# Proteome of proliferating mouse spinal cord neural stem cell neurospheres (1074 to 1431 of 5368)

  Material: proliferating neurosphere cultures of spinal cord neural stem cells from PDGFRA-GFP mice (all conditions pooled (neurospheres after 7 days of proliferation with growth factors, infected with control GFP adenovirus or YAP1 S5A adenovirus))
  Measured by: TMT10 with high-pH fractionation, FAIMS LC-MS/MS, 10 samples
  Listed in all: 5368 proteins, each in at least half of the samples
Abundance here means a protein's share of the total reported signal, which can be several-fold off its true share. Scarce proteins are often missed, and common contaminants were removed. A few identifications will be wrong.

| rank | gene | description | share (%) |
| --- | --- | --- | --- |
| 1074 | Psme1 | Proteasome activator complex subunit 1 | 0.025 |
| 1075 | Atp6v1c1 | V-type proton ATPase subunit C 1 | 0.025 |
| 1076 | Grpel1 | GrpE protein homolog 1, mitochondrial | 0.025 |
| 1077 | Stat3 | Signal transducer and activator of transcription 3 | 0.025 |
| 1078 | Lnpep | Leucyl-cystinyl aminopeptidase | 0.025 |
| 1079 | Spag9 | C-Jun-amino-terminal kinase-interacting protein 4 | 0.025 |
| 1080 | Ilf3 | Interleukin enhancer-binding factor 3 | 0.025 |
| 1081 | Ap1b1 | AP-1 complex subunit beta-1 | 0.025 |
| 1082 | Rpl35 | Large ribosomal subunit protein uL29 | 0.025 |
| 1083 | Samhd1 | Deoxynucleoside triphosphate triphosphohydrolase SAMHD1 | 0.025 |
| 1084 | Pitrm1 | Presequence protease, mitochondrial | 0.025 |
| 1085 | Rap1gds1 | Rap1 GTPase-GDP dissociation stimulator 1 | 0.025 |
| 1086 | Dglucy | D-glutamate cyclase, mitochondrial | 0.025 |
| 1087 | Rps21 | Small ribosomal subunit protein eS21 | 0.025 |
| 1088 | Nherf1 | Na(+)/H(+) exchange regulatory cofactor NHE-RF1 | 0.025 |
| 1089 | Hsd17b10 | 3-hydroxyacyl-CoA dehydrogenase type-2 | 0.025 |
| 1090 | Napa | Alpha-soluble NSF attachment protein | 0.024 |
| 1091 | Sgta | Small glutamine-rich tetratricopeptide repeat-containing protein alpha | 0.024 |
| 1092 | Ttll12 | Tubulin--tyrosine ligase-like protein 12 | 0.024 |
| 1093 | Pbrm1 | Protein polybromo-1 | 0.024 |
| 1094 | Cndp2 | Cytosolic non-specific dipeptidase | 0.024 |
| 1095 | Cyp20a1 | Cytochrome P450 20A1 | 0.024 |
| 1096 | Cpsf1 | Cleavage and polyadenylation specificity factor subunit 1 | 0.024 |
| 1097 | Tcea1 | Transcription elongation factor A protein 1 | 0.024 |
| 1098 | Mad1l1 | Mitotic spindle assembly checkpoint protein MAD1 | 0.024 |
| 1099 | Pgrmc2 | Membrane-associated progesterone receptor component 2 | 0.024 |
| 1100 | Ppp6c | Serine/threonine-protein phosphatase 6 catalytic subunit | 0.024 |
| 1101 | Chl1 | Neural cell adhesion molecule L1-like protein | 0.024 |
| 1102 | Vav3 | Guanine nucleotide exchange factor VAV3 | 0.024 |
| 1103 | Prdx4 | Peroxiredoxin-4 | 0.024 |
| 1104 | Sltm | SAFB-like transcription modulator | 0.024 |
| 1105 | Map1s | Microtubule-associated protein 1S | 0.024 |
| 1106 | Psmb4 | Proteasome subunit beta type-4 | 0.024 |
| 1107 | Tmed7 | Transmembrane emp24 domain-containing protein 7 | 0.024 |
| 1108 | Son | Protein SON | 0.024 |
| 1109 | Rps28 | Small ribosomal subunit protein eS28 | 0.024 |
| 1110 | Gfpt2 | Glutamine--fructose-6-phosphate aminotransferase [isomerizing] 2 | 0.024 |
| 1111 | Tbcd | Tubulin-specific chaperone D | 0.024 |
| 1112 | Maged1 | Melanoma-associated antigen D1 | 0.024 |
| 1113 | Plpbp | Pyridoxal phosphate homeostasis protein | 0.024 |
| 1114 | Prpsap1 | Phosphoribosyl pyrophosphate synthase-associated protein 1 | 0.024 |
| 1115 | Larp7 | La-related protein 7 | 0.024 |
| 1116 | Cyc1 | Cytochrome c1, heme protein, mitochondrial | 0.024 |
| 1117 | Txndc12 | Thioredoxin domain-containing protein 12 | 0.024 |
| 1118 | Cd81 | CD81 antigen | 0.024 |
| 1119 | Mdc1 | Mediator of DNA damage checkpoint protein 1 | 0.024 |
| 1120 | Cdc5l | Cell division cycle 5-like protein | 0.024 |
| 1121 | Fto | Alpha-ketoglutarate-dependent dioxygenase FTO | 0.024 |
| 1122 | Ankrd17 | Ankyrin repeat domain-containing protein 17 | 0.024 |
| 1123 | Cyrib | CYFIP-related Rac1 interactor B | 0.024 |
| 1124 | Snw1 | SNW domain-containing protein 1 | 0.024 |
| 1125 | Dtymk | Thymidylate kinase | 0.024 |
| 1126 | Srsf6 | Serine/arginine-rich splicing factor 6 | 0.024 |
| 1127 | Ilkap | Integrin-linked kinase-associated serine/threonine phosphatase 2C | 0.024 |
| 1128 | Hdac2 | Histone deacetylase 2 | 0.023 |
| 1129 | Drg1 | Developmentally-regulated GTP-binding protein 1 | 0.023 |
| 1130 | Uqcrfs1 | Cytochrome b-c1 complex subunit Rieske, mitochondrial | 0.023 |
| 1131 | Atrx | Transcriptional regulator ATRX | 0.023 |
| 1132 | Ndufs7 | NADH dehydrogenase [ubiquinone] iron-sulfur protein 7, mitochondrial | 0.023 |
| 1133 | Ccdc88a | Girdin | 0.023 |
| 1134 | Spcs2 | Signal peptidase complex subunit 2 | 0.023 |
| 1135 | U2af1 | Splicing factor U2AF 35 kDa subunit | 0.023 |
| 1136 | Cox6c | Cytochrome c oxidase subunit 6C | 0.023 |
| 1137 | Poldip2 | Polymerase delta-interacting protein 2 | 0.023 |
| 1138 | Cnn2 | Calponin-2 | 0.023 |
| 1139 | Btaf1 | B-TFIID TATA-box binding protein associated factor 1 | 0.023 |
| 1140 | Gatd3 | Glutamine amidotransferase-like class 1 domain-containing protein 3, mitochondrial | 0.023 |
| 1141 | Nup160 | Nuclear pore complex protein Nup160 | 0.023 |
| 1142 | Ak3 | GTP:AMP phosphotransferase AK3, mitochondrial | 0.023 |
| 1143 | Ttc1 | Tetratricopeptide repeat protein 1 | 0.023 |
| 1144 | Cdh2 | Cadherin-2 | 0.023 |
| 1145 | Anxa1 | Annexin A1 | 0.023 |
| 1146 | Sh3glb1 | Endophilin-B1 | 0.023 |
| 1147 | Abcf2 | ATP-binding cassette sub-family F member 2 | 0.023 |
| 1148 | Swap70 | Switch-associated protein 70 | 0.023 |
| 1149 | Prkar2a | cAMP-dependent protein kinase type II-alpha regulatory subunit | 0.023 |
| 1150 | Anxa7 | Annexin A7 | 0.023 |
| 1151 | Rnf213 | E3 ubiquitin-protein ligase RNF213 | 0.023 |
| 1152 | Septin8 | Septin-8 | 0.023 |
| 1153 | Acsf2 | Medium-chain acyl-CoA ligase ACSF2, mitochondrial | 0.023 |
| 1154 | Sec23a | Protein transport protein Sec23A | 0.023 |
| 1155 | Slc25a18 | Mitochondrial glutamate carrier 2 | 0.023 |
| 1156 | Psmb1 | Proteasome subunit beta type-1 | 0.023 |
| 1157 | Kif11 | Kinesin-like protein KIF11 | 0.023 |
| 1158 | Impa1 | Inositol monophosphatase 1 | 0.023 |
| 1159 | Ndufa8 | NADH dehydrogenase [ubiquinone] 1 alpha subcomplex subunit 8 | 0.023 |
| 1160 | Rfc4 | Replication factor C subunit 4 | 0.023 |
| 1161 | Rcn2 | Reticulocalbin-2 | 0.023 |
| 1162 | Sap18 | Histone deacetylase complex subunit SAP18 | 0.023 |
| 1163 | Nip7 | 60S ribosome subunit biogenesis protein NIP7 homolog | 0.023 |
| 1164 | Gigyf2 | GRB10-interacting GYF protein 2 | 0.023 |
| 1165 | Dap3 | Small ribosomal subunit protein mS29 | 0.023 |
| 1166 | Vapb | Vesicle-associated membrane protein-associated protein B | 0.023 |
| 1167 | Rab8a | Ras-related protein Rab-8A | 0.023 |
| 1168 | Anln | Anillin | 0.023 |
| 1169 | Tjp2 | Tight junction protein 2 | 0.023 |
| 1170 | Bub3 | Mitotic checkpoint protein BUB3 | 0.023 |
| 1171 | Mat2b | Methionine adenosyltransferase 2 subunit beta | 0.023 |
| 1172 | H1-0 | Histone H1.0 | 0.023 |
| 1173 | Zeb1 | Zinc finger E-box-binding homeobox 1 | 0.023 |
| 1174 | Nmral1 | NmrA-like family domain-containing protein 1 | 0.023 |
| 1175 | Ndufa4 | Cytochrome c oxidase subunit NDUFA4 | 0.022 |
| 1176 | Ap2a2 | AP-2 complex subunit alpha-2 | 0.022 |
| 1177 | Kif1a | Kinesin-like protein KIF1A | 0.022 |
| 1178 | Gnb1 | Guanine nucleotide-binding protein G(I)/G(S)/G(T) subunit beta-1 | 0.022 |
| 1179 | Decr1 | 2,4-dienoyl-CoA reductase [(3E)-enoyl-CoA-producing], mitochondrial | 0.022 |
| 1180 | Atp5pf | ATP synthase peripheral stalk subunit F6, mitochondrial | 0.022 |
| 1181 | Aifm1 | Apoptosis-inducing factor 1, mitochondrial | 0.022 |
| 1182 | Ube4b | Ubiquitin conjugation factor E4 B | 0.022 |
| 1183 | Arhgap1 | Rho GTPase-activating protein 1 | 0.022 |
| 1184 | Mcmbp | Mini-chromosome maintenance complex-binding protein | 0.022 |
| 1185 | Cask | Peripheral plasma membrane protein CASK | 0.022 |
| 1186 | Sf1 | Splicing factor 1 | 0.022 |
| 1187 | Macroh2a1 | Core histone macro-H2A.1 | 0.022 |
| 1188 | Ppp2r5d | Serine/threonine-protein phosphatase 2A 56 kDa regulatory subunit | 0.022 |
| 1189 | Cyb5b | Cytochrome b5 type B | 0.022 |
| 1190 | Ube2i | SUMO-conjugating enzyme UBC9 | 0.022 |
| 1191 | Prpf4 | U4/U6 small nuclear ribonucleoprotein Prp4 | 0.022 |
| 1192 | Add3 | Gamma-adducin | 0.022 |
| 1193 | Actr2 | Actin-related protein 2 | 0.022 |
| 1194 | Pacsin2 | Protein kinase C and casein kinase substrate in neurons protein 2 | 0.022 |
| 1195 | Zwint | Outer kinetochore KNL1 complex subunit ZWINT | 0.022 |
| 1196 | Mrpl37 | Large ribosomal subunit protein mL37 | 0.022 |
| 1197 | Pdcd5 | Programmed cell death protein 5 | 0.022 |
| 1198 | Fads2 | Acyl-CoA 6-desaturase | 0.022 |
| 1199 | Pc | Pyruvate carboxylase, mitochondrial | 0.022 |
| 1200 | Slc39a7 | Zinc transporter SLC39A7 | 0.022 |
| 1201 | Amotl2 | Angiomotin-like protein 2 | 0.022 |
| 1202 | Kpna4 | Importin subunit alpha-3 | 0.022 |
| 1203 | Atp6v1h | V-type proton ATPase subunit H | 0.022 |
| 1204 | Tcof1 | Treacle protein | 0.022 |
| 1205 | Cstf2 | Cleavage stimulation factor subunit 2 | 0.022 |
| 1206 | Sod2 | Superoxide dismutase [Mn], mitochondrial | 0.022 |
| 1207 | Pnpt1 | Polyribonucleotide nucleotidyltransferase 1, mitochondrial | 0.022 |
| 1208 | Rpap3 | RNA polymerase II-associated protein 3 | 0.022 |
| 1209 | Mark3 | MAP/microtubule affinity-regulating kinase 3 | 0.022 |
| 1210 | Arpc3 | Actin-related protein 2/3 complex subunit 3 | 0.022 |
| 1211 | Lman2 | Vesicular integral-membrane protein VIP36 | 0.022 |
| 1212 | Czib | CXXC motif containing zinc binding protein | 0.022 |
| 1213 | Ptpn11 | Tyrosine-protein phosphatase non-receptor type 11 | 0.022 |
| 1214 | Pds5a | Sister chromatid cohesion protein PDS5 homolog A | 0.022 |
| 1215 | Myl6 | Myosin light polypeptide 6 | 0.022 |
| 1216 | Myg1 | MYG1 exonuclease | 0.022 |
| 1217 | Snu13 | NHP2-like protein 1 | 0.022 |
| 1218 | Ranbp3 | Ran-binding protein 3 | 0.022 |
| 1219 | Cfdp1 | Craniofacial development protein 1 | 0.022 |
| 1220 | Dcakd | Dephospho-CoA kinase domain-containing protein | 0.022 |
| 1221 | Cap2 | Adenylyl cyclase-associated protein 2 | 0.022 |
| 1222 | Nampt | Nicotinamide phosphoribosyltransferase | 0.021 |
| 1223 | Ivd | Isovaleryl-CoA dehydrogenase, mitochondrial | 0.021 |
| 1224 | Hbs1l | HBS1-like protein | 0.021 |
| 1225 | Uba6 | Ubiquitin-like modifier-activating enzyme 6 | 0.021 |
| 1226 | Srprb | Signal recognition particle receptor subunit beta | 0.021 |
| 1227 | Rnmt | mRNA cap guanine-N(7) methyltransferase | 0.021 |
| 1228 | Tor1aip1 | Torsin-1A-interacting protein 1 | 0.021 |
| 1229 | Asrgl1 | Isoaspartyl peptidase/L-asparaginase | 0.021 |
| 1230 | Cherp | Calcium homeostasis endoplasmic reticulum protein | 0.021 |
| 1231 | Iqgap2 | Ras GTPase-activating-like protein IQGAP2 | 0.021 |
| 1232 | Pdlim1 | PDZ and LIM domain protein 1 | 0.021 |
| 1233 | Stx12 | Syntaxin-12 | 0.021 |
| 1234 | Ank3 | Ankyrin-3 | 0.021 |
| 1235 | Scaf11 | SR-related CTD-associated factor 11 | 0.021 |
| 1236 | Arl8a | ADP-ribosylation factor-like protein 8A | 0.021 |
| 1237 | Tbrg4 | FAST kinase domain-containing protein 4 | 0.021 |
| 1238 | Nit2 | Omega-amidase NIT2 | 0.021 |
| 1239 | Igfbp2 | Insulin-like growth factor-binding protein 2 | 0.021 |
| 1240 | Ipo11 | Importin-11 | 0.021 |
| 1241 | Cnbp | CCHC-type zinc finger nucleic acid binding protein | 0.021 |
| 1242 | Nap1l4 | Nucleosome assembly protein 1-like 4 | 0.021 |
| 1243 | Usp4 | Ubiquitin carboxyl-terminal hydrolase 4 | 0.021 |
| 1244 | Cpd | Carboxypeptidase D | 0.021 |
| 1245 | Dync1li2 | Cytoplasmic dynein 1 light intermediate chain 2 | 0.021 |
| 1246 | Cemip2 | Cell surface hyaluronidase | 0.021 |
| 1247 | Tsn | Translin | 0.021 |
| 1248 | Nck2 | Cytoplasmic protein NCK2 | 0.021 |
| 1249 | Scaf8 | SR-related and CTD-associated factor 8 | 0.021 |
| 1250 | Txlna | Alpha-taxilin | 0.021 |
| 1251 | Yme1l1 | ATP-dependent zinc metalloprotease YME1L1 | 0.021 |
| 1252 | Cdc16 | Cell division cycle protein 16 homolog | 0.021 |
| 1253 | Hat1 | Histone acetyltransferase type B catalytic subunit | 0.021 |
| 1254 | Sec61a1 | Protein transport protein Sec61 subunit alpha isoform 1 | 0.021 |
| 1255 | Snx2 | Sorting nexin-2 | 0.021 |
| 1256 | Kdm1a | Lysine-specific histone demethylase 1A | 0.021 |
| 1257 | Pcm1 | Pericentriolar material 1 protein | 0.021 |
| 1258 | Nup214 | Nuclear pore complex protein Nup214 | 0.021 |
| 1259 | Bpnt2 | Golgi-resident adenosine 3',5'-bisphosphate 3'-phosphatase | 0.021 |
| 1260 | Larp4b | La-related protein 4B | 0.021 |
| 1261 | Ppp6r3 | Serine/threonine-protein phosphatase 6 regulatory subunit 3 | 0.021 |
| 1262 | Arl3 | ADP-ribosylation factor-like protein 3 | 0.02 |
| 1263 | Ankfy1 | Rabankyrin-5 | 0.02 |
| 1264 | Skic8 | Superkiller complex protein 8 | 0.02 |
| 1265 | Tead1/Tead3 | Transcriptional enhancer factor TEF-1 | 0.02 |
| 1266 | Uba3 | NEDD8-activating enzyme E1 catalytic subunit | 0.02 |
| 1267 | Arpc5l | Actin-related protein 2/3 complex subunit 5-like protein | 0.02 |
| 1268 | Scpep1 | Retinoid-inducible serine carboxypeptidase | 0.02 |
| 1269 | Psmb5 | Proteasome subunit beta type-5 | 0.02 |
| 1270 | Dstn | Destrin | 0.02 |
| 1271 | Mthfd2 | Bifunctional methylenetetrahydrofolate dehydrogenase/cyclohydrolase, mitochondrial | 0.02 |
| 1272 | Gcc2 | GRIP and coiled-coil domain-containing protein 2 | 0.02 |
| 1273 | Agpat3 | 1-acyl-sn-glycerol-3-phosphate acyltransferase gamma | 0.02 |
| 1274 | Uqcrq | Cytochrome b-c1 complex subunit 8 | 0.02 |
| 1275 | Dis3 | Exosome complex exonuclease RRP44 | 0.02 |
| 1276 | Wbp11 | WW domain-binding protein 11 | 0.02 |
| 1277 | Apool | MICOS complex subunit Mic27 | 0.02 |
| 1278 | Ndufaf2 | NADH dehydrogenase [ubiquinone] 1 alpha subcomplex assembly factor 2 | 0.02 |
| 1279 | Fkbp8 | Peptidyl-prolyl cis-trans isomerase FKBP8 | 0.02 |
| 1280 | Fkbp5 | Peptidyl-prolyl cis-trans isomerase FKBP5 | 0.02 |
| 1281 | Ncor2 | Nuclear receptor corepressor 2 | 0.02 |
| 1282 | Gtf3c1 | General transcription factor 3C polypeptide 1 | 0.02 |
| 1283 | Anp32b | Acidic leucine-rich nuclear phosphoprotein 32 family member B | 0.02 |
| 1284 | Dnajc8 | DnaJ homolog subfamily C member 8 | 0.02 |
| 1285 | Arid1a | AT-rich interactive domain-containing protein 1A | 0.02 |
| 1286 | Psmd5 | 26S proteasome non-ATPase regulatory subunit 5 | 0.02 |
| 1287 | Agps | Alkyldihydroxyacetonephosphate synthase, peroxisomal | 0.02 |
| 1288 | Pmpca | Mitochondrial-processing peptidase subunit alpha | 0.02 |
| 1289 | Zyx | Zyxin | 0.02 |
| 1290 | Ptms | Parathymosin | 0.02 |
| 1291 | Ndufa12 | NADH dehydrogenase [ubiquinone] 1 alpha subcomplex subunit 12 | 0.02 |
| 1292 | Mif | Macrophage migration inhibitory factor | 0.02 |
| 1293 | Larp1 | La-related protein 1 | 0.02 |
| 1294 | Mon2 | Protein MON2 homolog | 0.02 |
| 1295 | Tusc3 | Dolichyl-diphosphooligosaccharide--protein glycosyltransferase subunit TUSC3 | 0.02 |
| 1296 | Atxn2 | Ataxin-2 | 0.02 |
| 1297 | Ndufs3 | NADH dehydrogenase [ubiquinone] iron-sulfur protein 3, mitochondrial | 0.02 |
| 1298 | Cdk4 | Cyclin-dependent kinase 4 | 0.02 |
| 1299 | Ube2o | (E3-independent) E2 ubiquitin-conjugating enzyme UBE2O | 0.02 |
| 1300 | Ncald | Neurocalcin-delta | 0.02 |
| 1301 | Pus7 | Pseudouridylate synthase 7 homolog | 0.02 |
| 1302 | Ikbip | Inhibitor of nuclear factor kappa-B kinase-interacting protein | 0.02 |
| 1303 | Plod2 | Procollagen-lysine,2-oxoglutarate 5-dioxygenase 2 | 0.02 |
| 1304 | Grhpr | Glyoxylate reductase/hydroxypyruvate reductase | 0.02 |
| 1305 | Cpsf3 | Cleavage and polyadenylation specificity factor subunit 3 | 0.02 |
| 1306 | Mrpl11 | Large ribosomal subunit protein uL11m | 0.02 |
| 1307 | Cers2 | Ceramide synthase 2 | 0.02 |
| 1308 | Sec13 | Protein SEC13 homolog | 0.02 |
| 1309 | Nova2 | RNA-binding protein Nova-2 | 0.02 |
| 1310 | Ube2k | Ubiquitin-conjugating enzyme E2 K | 0.02 |
| 1311 | Atp5if1 | ATPase inhibitor, mitochondrial | 0.02 |
| 1312 | Emc2 | ER membrane protein complex subunit 2 | 0.02 |
| 1313 | H1-4 | Histone H1.4 | 0.02 |
| 1314 | Vasp | Vasodilator-stimulated phosphoprotein | 0.02 |
| 1315 | Npc2 | NPC intracellular cholesterol transporter 2 | 0.02 |
| 1316 | Psmd14 | 26S proteasome non-ATPase regulatory subunit 14 | 0.02 |
| 1317 | Cnp | 2',3'-cyclic-nucleotide 3'-phosphodiesterase | 0.02 |
| 1318 | Prex1 | Phosphatidylinositol 3,4,5-trisphosphate-dependent Rac exchanger 1 protein | 0.02 |
| 1319 | Mrps27 | Small ribosomal subunit protein mS27 | 0.02 |
| 1320 | Smarce1 | SWI/SNF-related matrix-associated actin-dependent regulator of chromatin subfamily E member 1 | 0.019 |
| 1321 | Gorasp2 | Golgi reassembly-stacking protein 2 | 0.019 |
| 1322 | Fn1 | Fibronectin | 0.019 |
| 1323 | Crkl | Crk-like protein | 0.019 |
| 1324 | Aqr | RNA helicase aquarius | 0.019 |
| 1325 | Maged2 | Melanoma-associated antigen D1 | 0.019 |
| 1326 | Ftl1 | Ferritin light chain 1 | 0.019 |
| 1327 | Acaa2 | 3-ketoacyl-CoA thiolase, mitochondrial | 0.019 |
| 1328 | Tubb6 | Tubulin beta-6 chain | 0.019 |
| 1329 | Gsk3b | Glycogen synthase kinase-3 beta | 0.019 |
| 1330 | Hdgfl2 | Hepatoma-derived growth factor-related protein 2 | 0.019 |
| 1331 | Kif4 | Chromosome-associated kinesin KIF4 | 0.019 |
| 1332 | Hmgcl | Hydroxymethylglutaryl-CoA lyase, mitochondrial | 0.019 |
| 1333 | Snrpd2 | Small nuclear ribonucleoprotein Sm D2 | 0.019 |
| 1334 | Eci1 | Enoyl-CoA delta isomerase 1, mitochondrial | 0.019 |
| 1335 | Tmed2 | Transmembrane emp24 domain-containing protein 2 | 0.019 |
| 1336 | Atp13a1 | Endoplasmic reticulum transmembrane helix translocase | 0.019 |
| 1337 | Nans | N-acetylneuraminate-9-phosphate synthase | 0.019 |
| 1338 | Vps29 | Vacuolar protein sorting-associated protein 29 | 0.019 |
| 1339 | Ndufv2 | NADH dehydrogenase [ubiquinone] flavoprotein 2, mitochondrial | 0.019 |
| 1340 | Psmg1 | Proteasome assembly chaperone 1 | 0.019 |
| 1341 | Sf3a3 | Splicing factor 3A subunit 3 | 0.019 |
| 1342 | Echdc1 | Ethylmalonyl-CoA decarboxylase | 0.019 |
| 1343 | Eif3k | Eukaryotic translation initiation factor 3 subunit K | 0.019 |
| 1344 | Tmsb4x | Thymosin beta-4 | 0.019 |
| 1345 | Vat1 | Synaptic vesicle membrane protein VAT-1 homolog | 0.019 |
| 1346 | Usp10 | Ubiquitin carboxyl-terminal hydrolase 10 | 0.019 |
| 1347 | Cdc23 | Cell division cycle protein 23 homolog | 0.019 |
| 1348 | Ergic1 | Endoplasmic reticulum-Golgi intermediate compartment protein 1 | 0.019 |
| 1349 | Arpc5 | Actin-related protein 2/3 complex subunit 5 | 0.019 |
| 1350 | Phldb1 | Pleckstrin homology-like domain family B member 1 | 0.019 |
| 1351 | Psmb6 | Proteasome subunit beta type-6 | 0.019 |
| 1352 | Lrrc40 | Leucine-rich repeat-containing protein 40 | 0.019 |
| 1353 | Cops3 | COP9 signalosome complex subunit 3 | 0.019 |
| 1354 | Bcl2l13 | Bcl-2-like protein 13 | 0.019 |
| 1355 | Pum3 | Pumilio homolog 3 | 0.019 |
| 1356 | Sfxn1 | Sideroflexin-1 | 0.019 |
| 1357 | Tsen34 | tRNA-splicing endonuclease subunit Sen34 | 0.019 |
| 1358 | Kif15 | Kinesin-like protein KIF15 | 0.019 |
| 1359 | Ddx42 | ATP-dependent RNA helicase DDX42 | 0.019 |
| 1360 | Ppic | Peptidyl-prolyl cis-trans isomerase C | 0.019 |
| 1361 | Wdr26 | WD repeat-containing protein 26 | 0.019 |
| 1362 | Epn2 | Epsin-2 | 0.019 |
| 1363 | Tmx3 | Protein disulfide-isomerase TMX3 | 0.019 |
| 1364 | Kntc1 | Kinetochore-associated protein 1 | 0.019 |
| 1365 | Nif3l1 | NIF3-like protein 1 | 0.019 |
| 1366 | Usp7 | Ubiquitin carboxyl-terminal hydrolase 7 | 0.019 |
| 1367 | Glb1 | Beta-galactosidase | 0.019 |
| 1368 | Memo1 | Protein MEMO1 | 0.019 |
| 1369 | Dnajc10 | DnaJ homolog subfamily C member 10 | 0.019 |
| 1370 | Rbm15 | RNA-binding protein 15 | 0.019 |
| 1371 | Tpx2 | Targeting protein for Xklp2 | 0.019 |
| 1372 | Hibadh | 3-hydroxyisobutyrate dehydrogenase, mitochondrial | 0.019 |
| 1373 | Nup50 | Nuclear pore complex protein Nup50 | 0.019 |
| 1374 | Fdft1 | Squalene synthase | 0.019 |
| 1375 | Tsg101 | Tumor susceptibility gene 101 protein | 0.019 |
| 1376 | Tln2 | Talin-2 | 0.018 |
| 1377 | RtcA | RNA 3'-terminal phosphate cyclase | 0.018 |
| 1378 | Dnpep | Aspartyl aminopeptidase | 0.018 |
| 1379 | Usp47 | Ubiquitin carboxyl-terminal hydrolase 47 | 0.018 |
| 1380 | Nup107 | Nuclear pore complex protein Nup107 | 0.018 |
| 1381 | Mrto4 | mRNA turnover protein 4 homolog | 0.018 |
| 1382 | Dnajc2 | DnaJ homolog subfamily C member 2 | 0.018 |
| 1383 | Pxdn | Peroxidasin homolog | 0.018 |
| 1384 | Gaa | Lysosomal alpha-glucosidase | 0.018 |
| 1385 | Enah | Protein enabled homolog | 0.018 |
| 1386 | Dip2b | Disco-interacting protein 2 homolog B | 0.018 |
| 1387 | Dock10 | Dedicator of cytokinesis protein 10 | 0.018 |
| 1388 | Rab2a | Ras-related protein Rab-2A | 0.018 |
| 1389 | Pgp | Glycerol-3-phosphate phosphatase | 0.018 |
| 1390 | Naa10 | N-alpha-acetyltransferase 10 | 0.018 |
| 1391 | Hacd3 | Very-long-chain (3R)-3-hydroxyacyl-CoA dehydratase 3 | 0.018 |
| 1392 | Arglu1 | Arginine and glutamate-rich protein 1 | 0.018 |
| 1393 | Pik3r1 | Phosphatidylinositol 3-kinase regulatory subunit alpha | 0.018 |
| 1394 | Snrpa | U1 small nuclear ribonucleoprotein A | 0.018 |
| 1395 | Casp3 | Caspase-3 | 0.018 |
| 1396 | Fcho2 | F-BAR domain only protein 2 | 0.018 |
| 1397 | Cp | Ceruloplasmin | 0.018 |
| 1398 | Scrib | Protein scribble homolog | 0.018 |
| 1399 | Pspc1 | Paraspeckle component 1 | 0.018 |
| 1400 | Lsm6 | U6 snRNA-associated Sm-like protein LSm6 | 0.018 |
| 1401 | Ptpa | Serine/threonine-protein phosphatase 2A activator | 0.018 |
| 1402 | Lsm14a | Protein LSM14 homolog A | 0.018 |
| 1403 | Acyp2 | Acylphosphatase-2 | 0.018 |
| 1404 | Clptm1 | Putative lipid scramblase CLPTM1 | 0.018 |
| 1405 | Znf638 | Zinc finger protein 638 | 0.018 |
| 1406 | Pip4k2b | Phosphatidylinositol 5-phosphate 4-kinase type-2 beta | 0.018 |
| 1407 | Lims1 | LIM and senescent cell antigen-like-containing domain protein 1 | 0.018 |
| 1408 | Rhot1 | Mitochondrial Rho GTPase 1 | 0.018 |
| 1409 | Cdk11b | Cyclin-dependent kinase 11B | 0.018 |
| 1410 | Cmpk1 | UMP-CMP kinase | 0.018 |
| 1411 | Dcun1d1 | DCN1-like protein 1 | 0.018 |
| 1412 | Egfr | Epidermal growth factor receptor | 0.018 |
| 1413 | Bysl | Bystin | 0.018 |
| 1414 | Naa50 | N-alpha-acetyltransferase 50 | 0.018 |
| 1415 | Golm1 | Golgi membrane protein 1 | 0.018 |
| 1416 | Scp2 | Sterol carrier protein 2 | 0.018 |
| 1417 | Arfip1 | Arfaptin-1 | 0.018 |
| 1418 | Hm13 | Signal peptide peptidase | 0.018 |
| 1419 | Cdc42 | Cell division control protein 42 homolog | 0.018 |
| 1420 | Tars2 | Threonine--tRNA ligase, mitochondrial | 0.018 |
| 1421 | Magohb/Magoh | Protein mago nashi homolog 2 | 0.018 |
| 1422 | Osbp | Oxysterol-binding protein 1 | 0.018 |
| 1423 | Eci2 | Enoyl-CoA delta isomerase 2 | 0.018 |
| 1424 | Oga | Protein O-GlcNAcase | 0.018 |
| 1425 | Gpd1 | Glycerol-3-phosphate dehydrogenase [NAD(+)], cytoplasmic | 0.018 |
| 1426 | Rpl31 | Large ribosomal subunit protein eL31 | 0.018 |
| 1427 | Arl1 | ADP-ribosylation factor-like protein 1 | 0.018 |
| 1428 | Gapvd1 | GTPase-activating protein and VPS9 domain-containing protein 1 | 0.018 |
| 1429 | Erlin2 | Erlin-2 | 0.018 |
| 1430 | Mrpl41 | Large ribosomal subunit protein mL41 | 0.018 |
| 1431 | Spats2l | SPATS2-like protein | 0.018 |